# Gallus gallus PIP4K2B, PIPK domain-containing protein

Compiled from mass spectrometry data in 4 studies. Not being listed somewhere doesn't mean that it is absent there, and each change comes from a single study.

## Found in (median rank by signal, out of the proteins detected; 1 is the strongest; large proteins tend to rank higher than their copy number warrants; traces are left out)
• bursa of Fabricius (Gallus gallus with Reticuloendotheliosis virus) — rank 2400 of 5600 (1 study)
• midbrain — rank 2500 of 5800 (1 study)
• chondrogenic micromass culture — rank 2800 of 5900 (1 study)

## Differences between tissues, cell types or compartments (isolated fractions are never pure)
• migrasomes (collagen) vs cell body [Gallus gallus embryo cells]: 2.3× higher (n=3)